Homo sapiens Echinoderm microtubule-associated protein-like 4 (EML4) (entries 1 to 259 of 1037)

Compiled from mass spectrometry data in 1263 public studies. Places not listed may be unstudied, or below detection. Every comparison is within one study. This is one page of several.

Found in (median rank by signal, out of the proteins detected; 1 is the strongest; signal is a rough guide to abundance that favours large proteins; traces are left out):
- Hep3B2.1-7 cells — rank 42 of 6600 (1 study)
- HepAD38 cells — rank 100 of 4400 (1 study)
- HepG2 cells — rank 180 of 5700 (22 studies, middle half 140 to 320)
- SNU-423 cells — rank 230 of 6600 (1 study)
- KCNR cells — rank 280 of 8700 (1 study)
- head and neck squamous cell carcinoma tumor — rank 290 of 9200 (1 study)
- anterior lens capsule — rank 240 of 5500 (1 study)
- HCCLM3 cells — rank 300 of 5800 (1 study)
- C3A cells — rank 230 of 3400 (1 study)
- MAST109 cells — rank 370 of 8700 (1 study)
- OV81.2 cells — rank 340 of 7200 (1 study)
- cancer cell lines — rank 370 of 6900 (2 studies, 280 to 460)
- VL-17A cells — rank 340 of 6100 (1 study)
- Mast97 cells — rank 430 of 8700 (1 study)
- T2 cells — rank 320 of 4700 (1 study)
- enteroids — rank 380 of 6300 (1 study)
- CD4+CCR6+ T cells — rank 340 of 5000 (1 study)
- HEK293T cells (Homo sapiens with Severe acute respiratory syndrome coronavirus 2) — rank 350 of 5200 (1 study)
- pancreatic islets — rank 340 of 4700 (3 studies, 340 to 1400)
- osteoblasts — rank 420 of 7100 (1 study)
- exocrine pancreas — rank 380 of 5800 (2 studies, 190 to 580)
- lentoid bodies — rank 480 of 8700 (1 study)
- giant cell tumor of bone cells — rank 460 of 7000 (1 study)
- cytotrophoblast progenitor cells — rank 300 of 2900 (1 study)
- memory T cells — rank 420 of 5500 (1 study)
- LS180 cells — rank 590 of 11000 (1 study)
- Caco-2 cells (Homo sapiens with Severe acute respiratory syndrome coronavirus 2) — rank 400 of 5100 (4 studies, 320 to 750)
- COR-L24 cells — rank 520 of 8500 (1 study)
- SK-N-BE(2) cells (Homo sapiens with Human alphaherpesvirus 3) — rank 430 of 5600 (1 study)
- PSN1 cells — rank 550 of 8900 (1 study)
- kidney tubular epithelial cells — rank 570 of 9200 (1 study)
- K029A cells — rank 490 of 6600 (1 study)
- pancreas — rank 310 of 2600 (7 studies, 74 to 970)
- SUIT-2.028 cells — rank 260 of 1700 (1 study)
- NB1 cells — rank 570 of 8300 (2 studies, 380 to 750)
- metastatic tumor — rank 280 of 2100 (1 study)
- HFFF2 cells (Homo sapiens with Human betaherpesvirus 5) — rank 520 of 6800 (1 study)
- choroid plexus organoids — rank 520 of 6300 (1 study)
- embryoid bodies — rank 560 of 7200 (1 study)
- bone marrow plasma cells — rank 470 of 4900 (2 studies, 240 to 700)
- LS1034 cells — rank 610 of 7900 (1 study)
- SH-SY5Y cells — rank 580 of 7100 (16 studies, middle half 410 to 670)
- tumor — rank 550 of 6200 (1 study)
- colorectal cancer organoids — rank 550 of 6200 (3 studies, 370 to 1100)
- neuroblastoma cells — rank 360 of 2700 (2 studies, 340 to 380)
- naive T cells — rank 530 of 5400 (1 study)
- KM12L4a cells — rank 540 of 5600 (1 study)
- 1321N1 cells — rank 760 of 11000 (1 study)
- osteosarcoma cells — rank 620 of 7100 (1 study)
- pancreatic tumor epithelium — rank 410 of 3200 (1 study)
- HT-29 cells — rank 630 of 7100 (6 studies, 420 to 3300)
- liver metastasis — rank 630 of 7000 (1 study)
- pleura — rank 570 of 5500 (1 study)
- JeKo-1 cells — rank 570 of 5500 (1 study)
- A549 cells (Homo sapiens with Influenza A virus) — rank 650 of 7100 (4 studies, 420 to 930)
- Caco-2 cells — rank 540 of 4900 (6 studies, 300 to 720)
- TT cells — rank 700 of 8100 (1 study)
- A549 cells (Homo sapiens with Simian adenovirus Y25 with Severe acute respiratory syndrome coronavirus 2) — rank 620 of 6400 (1 study)
- AsPC-1 cells — rank 490 of 4000 (3 studies, 440 to 790)
- KM12 cells — rank 590 of 5500 (2 studies, 520 to 660)
- oocytes — rank 350 of 1900 (1 study)
- SW1463 cells — rank 740 of 8600 (1 study)
- NCI-H23 cells — rank 590 of 5400 (2 studies, 440 to 740)
- intestinal organoid monolayers (Homo sapiens with microbial community) — rank 640 of 6300 (1 study)
- tumor pericytes — rank 610 of 5600 (1 study)
- metastatic pancreatic ductal adenocarcinoma tumor — rank 680 of 7000 (1 study)
- patient-derived tumoroids — rank 660 of 6600 (1 study)
- BE(2)-C cells — rank 600 of 5400 (2 studies, 480 to 720)
- intermediate monocytes — rank 530 of 4100 (1 study)
- placenta barrier model — rank 700 of 7000 (1 study)
- transplanted colon organoids — rank 580 of 4700 (1 study)
- ileum — rank 500 of 3500 (1 study)
- pancreatic duct-like organoids — rank 610 of 5200 (2 studies, 440 to 780)
- colon organoids — rank 490 of 3300 (3 studies, 380 to 660)
- D283 Med cells — rank 850 of 9600 (1 study)
- colon goblet cells — rank 720 of 6800 (1 study)
- cervical squamous cell carcinoma cells — rank 700 of 6300 (1 study)
- RD cells — rank 770 of 7700 (2 studies, 580 to 960)
- iPSC-derived neuronal cells — rank 770 of 7600 (1 study)
- regulatory T cells — rank 490 of 3100 (1 study)
- ovarian tumor — rank 760 of 7300 (3 studies, 750 to 1600)
- induced neurons — rank 680 of 5900 (5 studies, 330 to 980)
- nasal mucosa — rank 560 of 4000 (1 study)
- renal proximal tubular epithelial cells — rank 780 of 7500 (1 study)
- iPSC-derived retinal pigment epithelium — rank 780 of 7600 (1 study)
- intestine — rank 450 of 2400 (2 studies, 440 to 450)
- testis — rank 690 of 5700 (1 study)
- Ewing sarcoma cells — rank 790 of 7300 (1 study)
- bone marrow mesenchymal stem cells — rank 690 of 5500 (2 studies, 670 to 720)
- iPSC-derived myoblasts — rank 700 of 5700 (1 study)
- NLF cells — rank 560 of 3600 (1 study)
- soleus muscle — rank 710 of 5800 (1 study)
- sweat — rank 280 of 920 (2 studies, 280 to 290)
- macrophages — rank 560 of 3600 (2 studies, 340 to 790)
- renal proximal tubular epithelial cells (Homo sapiens with BK polyomavirus) — rank 810 of 7500 (1 study)
- NBL-S cells — rank 590 of 3900 (1 study)
- A549-hACE2 cells (Homo sapiens with Severe acute respiratory syndrome coronavirus 2) — rank 780 of 6700 (1 study)
- CHLA-266 cells — rank 500 of 2700 (1 study)
- SW480 and SW620 cells — rank 580 of 3700 (1 study)
- SK-MEL-239 cells — rank 660 of 4700 (1 study)
- Huh1 cells — rank 750 of 5900 (2 studies, 330 to 1200)
- colorectal adenoma — rank 700 of 5200 (2 studies, 580 to 830)
- A549-hACE2 cells — rank 800 of 6700 (1 study)
- PEO1 cells — rank 780 of 6300 (1 study)
- B cells — rank 530 of 2900 (3 studies, 120 to 930)
- MRC-5 cells (Homo sapiens with Simian adenovirus Y25 with Severe acute respiratory syndrome coronavirus 2) — rank 770 of 5900 (1 study)
- liver — rank 680 of 4700 (21 studies, middle half 540 to 900)
- A549 cells — rank 790 of 6200 (29 studies, middle half 580 to 1000)
- MM.1S cells — rank 760 of 5600 (8 studies, middle half 670 to 970)
- intestinal epithelial cell monolayers — rank 760 of 5500 (1 study)
- glioma stem cells — rank 870 of 7000 (3 studies, 420 to 2100)
- microglia — rank 880 of 7200 (1 study)
- conventional CD4+ T cells — rank 570 of 3000 (1 study)
- SK-N-BE(2) cells — rank 850 of 6600 (2 studies, 440 to 1200)
- pancreatic tumor — rank 750 of 5100 (4 studies, 380 to 990)
- NCI-H1568 cells — rank 890 of 7200 (1 study)
- lung tumor — rank 730 of 4700 (5 studies, 550 to 940)
- oral squamous cell carcinoma — rank 710 of 4600 (1 study)
- jejunal enteroids — rank 870 of 6700 (1 study)
- intrahepatic cholangiocarcinoma cell lines — rank 550 of 2700 (1 study)
- peripheral blood mononuclear cells — rank 820 of 5900 (5 studies, 700 to 1400)
- coronary artery smooth muscle cells — rank 640 of 3600 (2 studies, 480 to 810)
- colon — rank 710 of 4400 (7 studies, 160 to 1200)
- urothelial cells — rank 930 of 7500 (1 study)
- midbrain organoids — rank 710 of 4400 (2 studies, 440 to 980)
- exocrine pancreas parenchyma — rank 540 of 2500 (1 study)
- MDA-MB-468 cells — rank 810 of 5600 (5 studies, 590 to 1400)
- spleen — rank 620 of 3200 (1 study)
- LNCaP AI cells — rank 890 of 6700 (1 study)
- mesangial cells — rank 900 of 6800 (1 study)
- Calu-3 cells (Homo sapiens with Severe acute respiratory syndrome coronavirus 2) — rank 940 of 7400 (4 studies, 910 to 1200)
- SK-N-SH cells (Homo sapiens with Severe acute respiratory syndrome coronavirus 2) — rank 760 of 4600 (1 study)
- melanoma — rank 950 of 7300 (3 studies, 620 to 1900)
- neural stem cells — rank 1000 of 8400 (2 studies, 960 to 1100)
- meibomian gland carcinoma cells — rank 680 of 3800 (1 study)
- kidney tubulointerstitium — rank 920 of 6800 (1 study)
- HFFF-TERT fibroblasts (Homo sapiens with Human betaherpesvirus 5) — rank 940 of 7000 (2 studies, 710 to 1200)
- iPSC-derived cardiomyocyte differentiation culture — rank 740 of 4400 (1 study)
- naive B cells — rank 640 of 3300 (2 studies, 590 to 700)
- cultured cancer cells — rank 1000 of 8300 (1 study)
- SW620 cells — rank 910 of 6500 (5 studies, 840 to 1600)
- urothelial cells (Homo sapiens with BK polyomavirus) — rank 980 of 7500 (1 study)
- A549 cells (Homo sapiens with Influenza B virus) — rank 830 of 5300 (1 study)
- mature monocyte-derived dendritic cells — rank 700 of 3800 (1 study)
- prostate cancer organoids — rank 960 of 7100 (1 study)
- liver spheroids — rank 690 of 3600 (2 studies, 620 to 760)
- monocyte-derived mature dendritic cells — rank 710 of 3900 (1 study)
- BLM cells — rank 1000 of 7700 (1 study)
- honeycomb cyst airway — rank 690 of 3500 (1 study)
- Huh7 cells (Homo sapiens with MERS coronavirus) — rank 960 of 6900 (1 study)
- A673 cells — rank 900 of 5900 (2 studies, 880 to 900)
- induced pluripotent stem cells — rank 1000 of 7300 (18 studies, middle half 690 to 1300)
- A-498 cells — rank 860 of 5300 (2 studies, 800 to 920)
- OV231 cells — rank 1000 of 7200 (1 study)
- germinal vesicle oocytes — rank 920 of 6000 (1 study)
- gastric cancer cell lines — rank 1000 of 7500 (1 study)
- induced regulatory T cells — rank 700 of 3500 (1 study)
- colon mucosa — rank 740 of 3700 (4 studies, 490 to 980)
- Huh7 cells (Homo sapiens with SARS coronavirus) — rank 970 of 6500 (1 study)
- stem cell-derived cerebral organoids — rank 900 of 5600 (1 study)
- iPS cells — rank 700 of 3400 (5 studies, 490 to 1300)
- iPSC-derived cardioids — rank 830 of 4600 (1 study)
- JJN-3 cells — rank 1100 of 8400 (1 study)
- H441 cells — rank 1100 of 7700 (2 studies, 930 to 1300)
- hepatocytes — rank 740 of 3500 (7 studies, 470 to 1100)
- glomeruli — rank 790 of 4000 (2 studies, 660 to 910)
- iPSC-derived midbrain progenitor cells — rank 1000 of 6700 (1 study)
- iPSC-derived cardiac cells — rank 1000 of 6800 (1 study)
- 3D intestinal model (Homo sapiens with Entamoeba histolytica) — rank 440 of 1200 (1 study)
- UM-UC-3 cells — rank 810 of 4100 (2 studies, 790 to 830)
- epithelium overlying fibroblastic foci — rank 630 of 2500 (1 study)
- Panc-1 cells — rank 950 of 5600 (8 studies, middle half 840 to 1200)
- mammary epithelial and breast cancer cell lines — rank 830 of 4300 (1 study)
- intestinal organoids — rank 440 of 1200 (2 studies, 360 to 510)
- skin-derived mast cells — rank 810 of 4100 (1 study)
- H4 neuroglioma cells — rank 750 of 3500 (1 study)
- foreskin fibroblasts — rank 1100 of 7200 (1 study)
- SUIT-2 cells — rank 610 of 2300 (2 studies, 470 to 750)
- HUVEC-CS cells — rank 990 of 5900 (1 study)
- KURAMOCHI cells — rank 910 of 5100 (1 study)
- Huh7 cells (Homo sapiens with Severe acute respiratory syndrome coronavirus 2) — rank 990 of 5900 (2 studies, 420 to 1600)
- hepatocyte-like cells — rank 740 of 3300 (1 study)
- PNT1A cells — rank 940 of 5300 (1 study)
- iPSC-derived neural cells — rank 1200 of 8300 (1 study)
- ovarian carcinoma — rank 860 of 4400 (1 study)
- HFFF2 cells — rank 1100 of 6700 (1 study)
- H1299 cells — rank 1100 of 7300 (3 studies, 990 to 1400)
- SNU-C5 cells (Homo sapiens with Escherichia coli) — rank 1200 of 9100 (1 study)
- Merkel cell carcinoma xenograft tumor (Homo sapiens with Mus musculus) — rank 1300 of 11000 (1 study)
- hepatic progenitor cells — rank 760 of 3400 (1 study)
- lung — rank 830 of 4000 (8 studies, middle half 710 to 1000)
- hepatocyte spheroids — rank 740 of 3200 (3 studies, 560 to 950)
- SD-1 cells — rank 990 of 5700 (1 study)
- mature monocyte-derived dendritic cells (Homo sapiens with human herpesvirus 1) — rank 800 of 3800 (1 study)
- monocyte-derived mature dendritic cells (Homo sapiens with Human alphaherpesvirus 1) — rank 820 of 3900 (1 study)
- KM12C cells — rank 1100 of 6800 (1 study)
- RC-K8 cells — rank 1200 of 7800 (1 study)
- urothelial tumoroids — rank 820 of 3800 (1 study)
- SW480 cells — rank 1100 of 6700 (8 studies, middle half 840 to 1300)
- MNT-1 cells — rank 1000 of 5800 (2 studies, 710 to 1300)
- pancreatic cancer cell lines — rank 780 of 3500 (1 study)
- iPSC-derived microglia — rank 920 of 4800 (4 studies, 680 to 1800)
- brain organoids (Homo sapiens with Oropouche virus) — rank 960 of 5200 (1 study)
- stem cell-derived cardiomyocyte aggregates — rank 840 of 4000 (1 study)
- CaOV3 cells — rank 950 of 5000 (1 study)
- MKL-1 cells (Homo sapiens with Merkel cell polyomavirus) — rank 830 of 3900 (1 study)
- Calu-3 cells — rank 1200 of 7400 (2 studies, 910 to 1400)
- SK-N-SH cells (Homo sapiens with Japanese encephalitis virus) — rank 760 of 3200 (1 study)
- iPSC-derived cardiomyocytes — rank 1100 of 6200 (5 studies, 550 to 4000)
- differentiated SH-SY5Y cells — rank 490 of 1300 (1 study)
- trophoblast stem cells — rank 970 of 5200 (2 studies, 560 to 1400)
- MIA PaCa-2 cells — rank 970 of 5200 (11 studies, middle half 780 to 1300)
- CD3+ T cells — rank 750 of 3100 (1 study)
- liver microtissues — rank 490 of 1300 (1 study)
- CD4+ T cells — rank 1200 of 7700 (3 studies, 570 to 3600)
- HLE-B3 cells — rank 920 of 4600 (1 study)
- U1 cells (Homo sapiens with Human immunodeficiency virus 1) — rank 1100 of 6400 (1 study)
- pancreatic neuroendocrine neoplasm — rank 1100 of 7000 (1 study)
- monocyte-derived macrophages — rank 900 of 4300 (9 studies, middle half 450 to 1500)
- 451Lu cells — rank 860 of 4000 (1 study)
- kidney tubules — rank 960 of 5000 (1 study)
- urothelial tumor cells — rank 840 of 3700 (1 study)
- low-density neutrophils — rank 790 of 3200 (1 study)
- ERα-CALUX cells — rank 950 of 4700 (1 study)
- NCI-H1975 cells — rank 1000 of 5500 (2 studies, 660 to 1400)
- bile — rank 630 of 2000 (2 studies, 130 to 1100)
- neural progenitor cells — rank 1100 of 6500 (4 studies, 910 to 2300)
- A549 cells (Homo sapiens with Human adenovirus C serotype 5) — rank 1000 of 5600 (1 study)
- monocyte-derived mature dendritic cells (Homo sapiens with Human alphaherpesvirus 2) — rank 870 of 3900 (1 study)
- fibroblasts (Homo sapiens with human cytomegalovirus) — rank 1100 of 6600 (1 study)
- 293T cells — rank 1000 of 5400 (2 studies, 670 to 1400)
- DAOY cells — rank 1100 of 5900 (2 studies, 490 to 1700)
- hESC-derived organoids — rank 1200 of 7200 (1 study)
- cancer-associated fibroblasts — rank 1200 of 6700 (2 studies, 640 to 1700)
- T24 cells — rank 1200 of 7700 (2 studies, 840 to 1700)
- adrenal gland — rank 1100 of 6300 (3 studies, 700 to 2400)
- LP-1 cells — rank 1300 of 8100 (1 study)
- MEL202 R625G-DEG cells — rank 1300 of 7900 (1 study)
- MRC-5 cells — rank 990 of 4700 (2 studies, 700 to 1300)
- HPAF-II cells — rank 750 of 2700 (3 studies, 520 to 920)
- KMS-34 cells — rank 980 of 4700 (1 study)
- pancreatic ductal adenocarcinoma xenograft (Homo sapiens with Mus musculus) — rank 770 of 2800 (1 study)
- thyroid — rank 640 of 1900 (1 study)
- SU.86.86 cells — rank 1300 of 7900 (1 study)
- endometrium — rank 920 of 4000 (1 study)
- VCaP cells — rank 1200 of 6300 (2 studies, 790 to 1500)
- mature monocyte-derived dendritic cells (Homo sapiens with human herpesvirus 2) — rank 910 of 3800 (1 study)
- 3D intestinal model — rank 480 of 1100 (1 study)
- SNU-C5 cells — rank 1300 of 8000 (1 study)
- iPSC-derived neurons — rank 1200 of 6800 (6 studies, 64 to 1900)
- SaOS-2 cells — rank 1100 of 5400 (2 studies, 730 to 1400)
- iPSC-derived macrophages — rank 1000 of 4500 (4 studies, 670 to 1900)
- activated CD4+ T cells — rank 870 of 3400 (1 study)
- colorectal tumor — rank 940 of 4000 (5 studies, 530 to 1500)
- A549 cells (Homo sapiens with Severe acute respiratory syndrome coronavirus 2) — rank 950 of 4100 (4 studies, 580 to 2200)
- Flp-In T-REx 293 cells — rank 1400 of 8300 (1 study)
- iPSC-derived astrocytes (Homo sapiens with JC polyomavirus) — rank 1300 of 7600 (1 study)
- AMO-1 cells — rank 940 of 3900 (2 studies, 880 to 1000)
- placenta — rank 680 of 2100 (2 studies, 430 to 930)